# Polar metabolites in fasting plasma of adults with overweight or obesity (positive-mode reversed-phase)

Blood plasma was drawn after an overnight fast, half an hour before a 72-hour intravenous saline (placebo) infusion began, from healthy adults with overweight or obesity taking part in a glucagon infusion trial. Metabolites were extracted with methanol and identified against a library of chemical standards by reversed-phase liquid chromatography–mass spectrometry in positive ion mode, which favours small polar compounds.

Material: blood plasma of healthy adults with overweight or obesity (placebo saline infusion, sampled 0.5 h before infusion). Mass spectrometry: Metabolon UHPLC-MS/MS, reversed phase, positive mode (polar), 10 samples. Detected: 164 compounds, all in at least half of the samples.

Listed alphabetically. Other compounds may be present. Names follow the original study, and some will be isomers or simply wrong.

1-Methyl-4-imidazoleacetic acid; 1-Methyl-5-imidazoleacetic acid; 1-Methyladenosine; 1-Methylhistidine; 1-Methylinosine; 1-Methylnicotinamide; 1-Pyrroline-5-carboxylic acid; 1-Ribosylimidazoleacetic acid (tentative); 2'-O-Methylcytidine; 2-Aminobutyric acid; 2-Aminoheptanoic acid; 2-Methylbutyrylglycine: found in 9 of 10; 2-Methylserine: found in 5 of 10; 2-Oxoarginine (tentative).
2-Piperidinone; 2-Pyrrolidinone: found in 9 of 10; 3-Amino-2-piperidone; 3-Aminoisobutyric acid; 3-Hydroxystachydrine (tentative); 3-Methoxytyrosine; 3-Methylglutarylcarnitine: found in 9 of 10; 3-Methylhistidine; 3-Phosphoglyceric acid; 4-Guanidinobutanoic acid: found in 7 of 10; 5'-Methylthioadenosine; 5-(Galactosylhydroxy)lysine: found in 9 of 10; 5-Aminovaleric acid betaine; 7-Methylguanine.
Adenine: found in 9 of 10; Adenosine: found in 5 of 10; Alanine; Alliin: found in 6 of 10; AMP; Arginine; Argininic acid (tentative): found in 9 of 10; Asparagine; Aspartic acid; beta-Alanine; Betaine; CAR 2:0; CAR 3:0; CAR 4:0.
CAR 4:0;OH; CAR 5:0; CAR 6:0; CAR 6:0;DC; CAR 6:0;OH: found in 9 of 10; Carboxyethyl-GABA: found in 7 of 10; Carnitine; Choline; Citrulline; Creatine; Creatinine; Cystathionine: found in 8 of 10; Cysteine; Cysteine-glutathione disulfide.
Cysteinesulfinic acid: found in 5 of 10; Cysteinylglycine; Cysteinylglycine disulfide; Cysteinylglycine disulfide (tentative); Cystine; Deoxycarnitine; Dimethylglycine; Ectoine; Ergothioneine; Formiminoglutamic acid; Fructosyllysine; gamma-Glutamyl-2-aminobutyric acid: found in 9 of 10; gamma-Glutamyl-epsilon-lysine: found in 9 of 10; gamma-Glutamylcitrulline (tentative).
gamma-Glutamylglutamic acid; gamma-Glutamylglutamine; gamma-Glutamylglycine; gamma-Glutamylhistidine; gamma-Glutamylisoleucine (tentative); gamma-Glutamyllysine; gamma-Glutamylmethionine; gamma-Glutamylthreonine; gamma-Glutamyltyrosine; gamma-Glutamylvaline; Glutamic acid; Glutamine; Glutarylcarnitine; Glycerophosphocholine.
Glycerophosphoethanolamine; Glycine; Hexanoylglutamine; Homoarginine; Homostachydrine (tentative); Hydroxy-CMPF (tentative); Hydroxyasparagine; Hydroxyproline; Hydroxytrimethyllysine (tentative); Imidazolelactic acid; Iminodiacetic acid; Indole-3-carboxaldehyde; Isoleucine; Kynurenine.
Lanthionine: found in 5 of 10; Leucine; Leucylalanine; Lysine; Methionine; Methionine sulfone; Methionine sulfoxide; Methyl indole-3-acetate: found in 7 of 10; N,N,N-Trimethyl-alanylproline betaine; N,N-Dimethylalanine: found in 9 of 10; N-Acetyl-1-methylhistidine (tentative): found in 5 of 10; N-Acetylalliin: found in 6 of 10; N-Acetylarginine; N-Acetylcarnosine.
N-Acetylglucosamine or N-Acetylgalactosamine; N-Acetylglucosaminylasparagine: found in 7 of 10; N-Acetylisoputreanine; N-Acetylneuraminic acid; N-Acetylputrescine; N-Acetyltryptophan; N-Methylalanine: found in 8 of 10; N-Methylhydroxyproline; N-Methylpipecolic acid; N-Methylproline; N1-Acetylspermidine or N8-Acetylspermidine; N1-Methyl-4-pyridone-3-carboxamide; N2,N2-Dimethylguanosine; N4-Acetylcytidine: found in 9 of 10.
N6,N6,N6-Trimethyllysine; N6,N6-Dimethyllysine; N6-Methyllysine; Nicotinamide; Ornithine; Oxindole: found in 6 of 10; Phenylacetylcarnitine: found in 7 of 10; Phenylalanine; Phosphate; Phosphocholine; Phosphoethanolamine; Picolinoylglycine: found in 8 of 10; Pipecolic acid; Proline.
Prolylhydroxyproline; Pyridoxal; Pyroglutamine (tentative); S-Methylcysteine sulfoxide; S-Sulfocysteine; Sarcosine; Serine; Serotonin; Spermidine; Stachydrine; Succinylcarnitine; Taurine; Theobromine: found in 5 of 10; Thioproline.
Threonine; Tiglylcarnitine; Trigonelline; Trimethylamine N-oxide; Tryptophan; Tryptophan betaine; Tyrosine; Urea; Urocanic acid; Valine.

The list covers amino acids, urea cycle intermediates such as ornithine and citrulline, short-chain acylcarnitines and many gamma-glutamyl dipeptides. Diet-derived compounds are also detected, including theobromine from cocoa or tea, trigonelline and stachydrine from plant foods, and the garlic compound alliin.